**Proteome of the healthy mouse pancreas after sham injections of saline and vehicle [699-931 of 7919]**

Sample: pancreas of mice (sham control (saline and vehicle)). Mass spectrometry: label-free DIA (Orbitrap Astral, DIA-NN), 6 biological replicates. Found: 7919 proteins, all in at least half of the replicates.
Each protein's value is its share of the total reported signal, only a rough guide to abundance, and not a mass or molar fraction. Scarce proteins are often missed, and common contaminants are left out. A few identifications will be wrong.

- Sepiapterin reductase (Spr): 0.015%
- Ubiquitin carboxyl-terminal hydrolase 14 (Usp14): 0.015%
- Peptidyl-prolyl cis-trans isomerase FKBP1A (Fkbp1a): 0.015%
- T-complex protein 1 subunit delta (Cct4): 0.015%
- Fatty acid-binding protein 5 (Fabp5): 0.015%
- NADH dehydrogenase [ubiquinone] 1 beta subcomplex subunit 4 (Ndufb4): 0.015%
- Eukaryotic translation initiation factor 3 subunit E (Eif3e): 0.015%
- Glutathione S-transferase theta-2 (Gstt2): 0.015%
- Decorin (Dcn): 0.015%
- Dual specificity mitogen-activated protein kinase kinase 2 (Map2k2): 0.015%
- HBS1-like protein (Hbs1l): 0.015%
- Peptidyl-tRNA hydrolase 2, mitochondrial (Ptrh2): 0.014%
- Calcium load-activated calcium channel (Tmco1): 0.014%
- Cytoplasmic aconitate hydratase (Aco1): 0.014%
- T-complex protein 1 subunit zeta (Cct6a): 0.014%
- Glutathione peroxidase 1 (Gpx1): 0.014%
- Translation machinery-associated protein 7 (Tma7): 0.014%
- GDP-mannose 4,6 dehydratase (Gmds): 0.014%
- Stress-induced-phosphoprotein 1 (Stip1): 0.014%
- NADH dehydrogenase [ubiquinone] 1 beta subcomplex subunit 10 (Ndufb10): 0.014%
- Protein jagunal homolog 1 (Jagn1): 0.014%
- Sodium-coupled neutral amino acid transporter 3 (Slc38a3): 0.014%
- Serine protease inhibitor A3N (Serpina3n): 0.014%
- Dihydrolipoyllysine-residue acetyltransferase component of pyruvate dehydrogenase complex, mitochondrial (Dlat): 0.014%
- Stalled ribosome sensor GCN1 (Gcn1): 0.014%
- Thioredoxin domain-containing protein 5 (Txndc5): 0.014%
- Large ribosomal subunit protein mL62 (Mrpl58): 0.014%
- NADH dehydrogenase [ubiquinone] iron-sulfur protein 5 (Ndufs5): 0.014%
- Prolow-density lipoprotein receptor-related protein 1 (Lrp1): 0.014%
- DCC-interacting protein 13-beta (Appl2): 0.014%
- 2,4-dienoyl-CoA reductase [(3E)-enoyl-CoA-producing], mitochondrial (Decr1): 0.014%
- CDGSH iron-sulfur domain-containing protein 2 (Cisd2): 0.014%
- Endoplasmic reticulum-Golgi intermediate compartment protein 1 (Ergic1): 0.014%
- Signal recognition particle 19 kDa protein (Srp19): 0.014%
- Ras-related protein Rab-5A (Rab5a): 0.014%
- Dipeptidyl peptidase 3 (Dpp3): 0.014%
- Proteasome subunit alpha type-4 (Psma4): 0.014%
- Monofunctional C1-tetrahydrofolate synthase, mitochondrial (Mthfd1l): 0.014%
- Epithelial cell adhesion molecule (Epcam): 0.014%
- Serine/arginine-rich splicing factor 1 (Srsf1): 0.014%
- 1,5-anhydro-D-fructose reductase (Akr1e2): 0.014%
- NADH dehydrogenase [ubiquinone] 1 beta subcomplex subunit 5, mitochondrial (Ndufb5): 0.014%
- ATP synthase F(0) complex subunit g, mitochondrial (Atp5mg): 0.013%
- Transcription factor BTF3 (Btf3): 0.013%
- Nucleosome assembly protein 1-like 1 (Nap1l1): 0.013%
- Dynein light chain 2, cytoplasmic (Dynll2): 0.013%
- B-cell receptor-associated protein 31 (Bcap31): 0.013%
- Nucleobindin-2 (Nucb2): 0.013%
- Laminin subunit gamma-1 (Lamc1): 0.013%
- Metallothionein-1 (Mt1): 0.013%
- Caveolae-associated protein 2 (Cavin2): 0.013%
- Serine/arginine-rich splicing factor 3 (Srsf3): 0.013%
- 6-phosphogluconolactonase (Pgls): 0.013%
- T-complex protein 1 subunit epsilon (Cct5): 0.013%
- T-complex protein 1 subunit gamma (Cct3): 0.013%
- Serine protease inhibitor Kazal-type 1 (Spink1): 0.013%
- Beta-centractin (Actr1b): 0.013%
- Cytochrome c oxidase subunit 7A2, mitochondrial (Cox7a2): 0.013%
- Cytosolic non-specific dipeptidase (Cndp2): 0.013%
- Protein SEC13 homolog (Sec13): 0.013%
- Caveolin-1 (Cav1): 0.013%
- Costars family protein ABRACL (Abracl): 0.013%
- Carbonic anhydrase 2 (Ca2): 0.013%
- Splicing factor, proline- and glutamine-rich (Sfpq): 0.013%
- Nucleolar RNA helicase 2 (Ddx21): 0.013%
- Glutaredoxin-3 (Glrx3): 0.013%
- Collagen, type VI, alpha 3 (Col6a3): 0.013%
- T-complex protein 1 subunit beta (Cct2): 0.013%
- cAMP-dependent protein kinase catalytic subunit alpha (Prkaca): 0.013%
- Fructose-bisphosphate aldolase C (Aldoc): 0.013%
- Coatomer subunit zeta-1 (Copz1): 0.013%
- T-complex protein 1 subunit theta (Cct8): 0.013%
- Mitochondrial import inner membrane translocase subunit Tim13 (Timm13): 0.013%
- Coatomer subunit zeta-2 (Copz2): 0.013%
- MICOS complex subunit Mic19 (Chchd3): 0.013%
- Guanine nucleotide-binding protein G(I)/G(S)/G(O) subunit gamma-5 (Gng5): 0.013%
- Alcohol dehydrogenase 1 (Adh1): 0.013%
- Hepatoma-derived growth factor (Hdgf): 0.013%
- RNA transcription, translation and transport factor protein (RTRAF): 0.012%
- Methylcrotonoyl-CoA carboxylase beta chain, mitochondrial (Mccc2): 0.012%
- NADH dehydrogenase [ubiquinone] flavoprotein 2, mitochondrial (Ndufv2): 0.012%
- Prenylcysteine oxidase 1 (Pcyox1): 0.012%
- Dolichyl-phosphate beta-glucosyltransferase (Alg5): 0.012%
- Methylcrotonoyl-CoA carboxylase subunit alpha, mitochondrial (Mccc1): 0.012%
- 4'-phosphopantetheine phosphatase (Pank4): 0.012%
- Long-chain specific acyl-CoA dehydrogenase, mitochondrial (Acadl): 0.012%
- Guanine nucleotide-binding protein G(I)/G(S)/G(T) subunit beta-2 (Gnb2): 0.012%
- Argininosuccinate synthase (Ass1): 0.012%
- Tetratricopeptide repeat protein 38 (Ttc38): 0.012%
- Phospholipase A2 (Pla2g1b): 0.012%
- Fibrinogen alpha chain (Fga): 0.012%
- Fibrinogen gamma chain (Fgg): 0.012%
- Heterogeneous nuclear ribonucleoprotein F (Hnrnpf): 0.012%
- Sodium/potassium-transporting ATPase subunit beta-3 (Atp1b3): 0.012%
- Aflatoxin B1 aldehyde reductase member 2 (Akr7a2): 0.012%
- Thioredoxin-like protein 1 (Txnl1): 0.012%
- 6-phosphogluconate dehydrogenase, decarboxylating (Pgd): 0.012%
- ADP-ribosylation factor 1 (Arf1): 0.012%
- NADH dehydrogenase [ubiquinone] iron-sulfur protein 2, mitochondrial (Ndufs2): 0.012%
- Sulfide:quinone oxidoreductase, mitochondrial (Sqor): 0.012%
- 26S proteasome regulatory subunit 4 (Psmc1): 0.012%
- Proteasome subunit alpha type-5 (Psma5): 0.012%
- Trifunctional purine biosynthetic protein adenosine-3 (Gart): 0.012%
- Thimet oligopeptidase (Thop1): 0.012%
- Cytosolic carboxypeptidase 1 (Agtpbp1): 0.012%
- Nuclear protein 1 (Nupr1): 0.012%
- Nucleosome assembly protein 1-like 4 (Nap1l4): 0.012%
- DDRGK domain-containing protein 1 (Ddrgk1): 0.012%
- RNA-binding protein 14 (Rbm14): 0.012%
- Eukaryotic translation initiation factor 4 gamma 2 (Eif4g2): 0.012%
- NADH dehydrogenase [ubiquinone] 1 beta subcomplex subunit 11, mitochondrial (Ndufb11): 0.012%
- 26S proteasome non-ATPase regulatory subunit 8 (Psmd8): 0.012%
- Enoyl-CoA hydratase domain-containing protein 2, mitochondrial (Echdc2): 0.012%
- Spectrin alpha chain, non-erythrocytic 1 (Sptan1): 0.012%
- Jupiter microtubule associated homolog 2 (Jpt2): 0.012%
- NADH dehydrogenase [ubiquinone] iron-sulfur protein 7, mitochondrial (Ndufs7): 0.012%
- NADH dehydrogenase [ubiquinone] 1 alpha subcomplex subunit 2 (Ndufa2): 0.012%
- ADP-ribosylation factor-like protein 8B (Arl8b): 0.012%
- Translocation protein SEC63 homolog (Sec63): 0.012%
- AP-1 complex subunit beta-1 (Ap1b1): 0.011%
- Vesicle-associated membrane protein 8 (Vamp8): 0.011%
- CD63 antigen (Cd63): 0.011%
- Guanine nucleotide-binding protein G(i) subunit alpha-2 (Gnai2): 0.011%
- V-type proton ATPase subunit G 1 (Atp6v1g1): 0.011%
- Low molecular weight phosphotyrosine protein phosphatase (Acp1): 0.011%
- Cathepsin B (Ctsb): 0.011%
- Sodium-coupled neutral amino acid transporter 5 (Slc38a5): 0.011%
- NADH dehydrogenase [ubiquinone] 1 alpha subcomplex subunit 5 (Ndufa5): 0.011%
- Neutral cholesterol ester hydrolase 1 (Nceh1): 0.011%
- Caveolae-associated protein 1 (Cavin1): 0.011%
- Steroid receptor RNA activator 1 (Sra1): 0.011%
- Choline dehydrogenase, mitochondrial (Chdh): 0.011%
- Protein Niban 1 (Niban1): 0.011%
- 26S proteasome non-ATPase regulatory subunit 12 (Psmd12): 0.011%
- Protein-L-isoaspartate(D-aspartate) O-methyltransferase (Pcmt1): 0.011%
- Golgi-associated PDZ and coiled-coil motif-containing protein (Gopc): 0.011%
- Coronin-1C (Coro1c): 0.011%
- Actin-related protein 2/3 complex subunit 3 (Arpc3): 0.011%
- Lumican (Lum): 0.011%
- Keratin, type I cytoskeletal 20 (Krt20): 0.011%
- Calcium-regulated heat stable protein 1 (Carhsp1): 0.011%
- Inactive hydroxysteroid dehydrogenase-like protein 1 (Hsdl1): 0.011%
- TAR DNA-binding protein 43 (Tardbp): 0.011%
- Sec1 family domain-containing protein 1 (Scfd1): 0.011%
- Transmembrane emp24 domain-containing protein 7 (Tmed7): 0.011%
- Methyltransferase like 7A1 (Tmt1a): 0.011%
- Pyrroline-5-carboxylate reductase 2 (Pycr2): 0.011%
- 26S proteasome regulatory subunit 6A (Psmc3): 0.011%
- Ufm1-specific protease 2 (Ufsp2): 0.011%
- Proteasome activator complex subunit 3 (Psme3): 0.011%
- Palmitoyl-protein thioesterase 1 (Ppt1): 0.011%
- Alpha-centractin (Actr1a): 0.011%
- Serine/arginine-rich splicing factor 6 (Srsf6): 0.011%
- Carbonic anhydrase 3 (Ca3): 0.011%
- Dynactin subunit 2 (Dctn2): 0.011%
- Pro-glucagon (Gcg): 0.011%
- Protein odr-4 homolog (Odr4): 0.011%
- Calmodulin-1 (Calm1/Calm2/Calm3): 0.011%
- Acyl-protein thioesterase 1 (Lypla1): 0.011%
- NADH dehydrogenase [ubiquinone] 1 beta subcomplex subunit 3 (Ndufb3): 0.011%
- Glycylpeptide N-tetradecanoyltransferase 1 (Nmt1): 0.011%
- Alanine aminotransferase 1 (Gpt): 0.011%
- Exportin-7 (Xpo7): 0.011%
- Delta-1-pyrroline-5-carboxylate dehydrogenase, mitochondrial (Aldh4a1): 0.011%
- Lon protease homolog, mitochondrial (Lonp1): 0.011%
- Short-chain specific acyl-CoA dehydrogenase, mitochondrial (Acads): 0.011%
- Adaptin ear-binding coat-associated protein 1 (Necap1): 0.011%
- Complement component 1 Q subcomponent-binding protein, mitochondrial (C1qbp): 0.011%
- Alanine--tRNA ligase, cytoplasmic (Aars1): 0.011%
- Ras-related protein Rab-18 (Rab18): 0.011%
- Ran-specific GTPase-activating protein (Ranbp1): 0.011%
- Transmembrane emp24 domain-containing protein 3 (Tmed3): 0.011%
- T-complex protein 1 subunit alpha (Tcp1): 0.011%
- UDP-N-acetylhexosamine pyrophosphorylase-like protein 1 (Uap1l1): 0.011%
- Heterogeneous nuclear ribonucleoprotein M (Hnrnpm): 0.011%
- Electrogenic aspartate/glutamate antiporter SLC25A12, mitochondrial (Slc25a12): 0.011%
- Collagen alpha-1(VI) chain (Col6a1): 0.011%
- ADP-ribose glycohydrolase MACROD1 (Macrod1): 0.011%
- NADH dehydrogenase [ubiquinone] iron-sulfur protein 6, mitochondrial (Ndufs6): 0.011%
- Bifunctional purine biosynthesis protein ATIC (Atic): 0.011%
- 26S proteasome non-ATPase regulatory subunit 11 (Psmd11): 0.011%
- Selenoprotein F (Selenof): 0.011%
- Ras-related protein Rab-25 (Rab25): 0.01%
- Purine nucleoside phosphorylase (Pnp): 0.01%
- Beta-1,3-galactosyl-O-glycosyl-glycoprotein beta-1,6-N-acetylglucosaminyltransferase (Gcnt1): 0.01%
- Protein HID1 (Hid1): 0.01%
- Core histone macro-H2A.1 (Macroh2a1): 0.01%
- Beta-1-syntrophin (Sntb1): 0.01%
- THO complex subunit 4 (Alyref): 0.01%
- Phosphatidylinositol-3-phosphatase SAC1 (Sacm1l): 0.01%
- Aminoacyl tRNA synthase complex-interacting multifunctional protein 2 (Aimp2): 0.01%
- Peptidyl-prolyl cis-trans isomerase F, mitochondrial (Ppif): 0.01%
- Glyoxalase domain-containing protein 4 (Glod4): 0.01%
- Arginine and glutamate-rich protein 1 (Arglu1): 0.01%
- Dehydrogenase/reductase SDR family member 7 (Dhrs7): 0.01%
- CDK5 regulatory subunit-associated protein 3 (Cdk5rap3): 0.01%
- DnaJ homolog subfamily C member 1 (Dnajc1): 0.01%
- Small nuclear ribonucleoprotein E (Snrpe): 0.01%
- Proteasome subunit alpha type-6 (Psma6): 0.01%
- NADH dehydrogenase [ubiquinone] 1 alpha subcomplex subunit 9, mitochondrial (Ndufa9): 0.01%
- Ubiquitin-conjugating enzyme E2 D2 (Ube2d2): 0.01%
- 24-hydroxycholesterol 7-alpha-hydroxylase (Cyp39a1): 0.01%
- Phosphomannomutase 2 (Pmm2): 0.01%
- 2-oxoglutarate dehydrogenase complex component E1 (Ogdh): 0.01%
- NADH dehydrogenase [ubiquinone] iron-sulfur protein 8, mitochondrial (Ndufs8): 0.01%
- BOS complex subunit NOMO1 (Nomo1): 0.01%
- Eukaryotic translation initiation factor 3 subunit M (Eif3m): 0.01%
- Nardilysin (Nrdc): 0.01%
- Tumor protein D54 (Tpd52l2): 0.01%
- Ubiquitin-conjugating enzyme E2 K (Ube2k): 0.01%
- Transducin beta-like protein 2 (Tbl2): 0.01%
- Protein kinase C and casein kinase substrate in neurons protein 2 (Pacsin2): 0.01%
- Integrin beta-4 (Itgb4): 0.01%
- Lipid scramblase CLPTM1L (Clptm1l): 0.01%
- Nuclear factor NF-kappa-B p100 subunit (Nfkb2): 0.01%
- NADH dehydrogenase [ubiquinone] 1 alpha subcomplex subunit 12 (Ndufa12): 0.01%
- ADP-dependent glucokinase (Adpgk): 0.01%
- V-type proton ATPase subunit B, brain isoform (Atp6v1b2): 0.01%
- Very-long-chain enoyl-CoA reductase (Tecr): 0.01%
- Mitochondrial pyruvate carrier 2 (Mpc2): 0.0099%
- Cytochrome c oxidase subunit 5A, mitochondrial (Cox5a): 0.0099%
- Collagen alpha-2(VI) chain (Col6a2): 0.0099%
- Rho GTPase-activating protein 1 (Arhgap1): 0.0099%
- Dipeptidyl peptidase 2 (Dpp7): 0.0099%
- ATP-binding cassette sub-family F member 1 (Abcf1): 0.0099%
- Melanoma-associated antigen D1 (Maged1): 0.0098%
- SEC23-interacting protein (Sec23ip): 0.0098%
- 2-oxoisovalerate dehydrogenase subunit beta, mitochondrial (Bckdhb): 0.0098%
- Annexin A7 (Anxa7): 0.0098%
- Early endosome antigen 1 (Eea1): 0.0098%
- Lupus La protein homolog (Ssb): 0.0098%
- Oligoribonuclease, mitochondrial (Rexo2): 0.0097%
- Very long-chain specific acyl-CoA dehydrogenase, mitochondrial (Acadvl): 0.0097%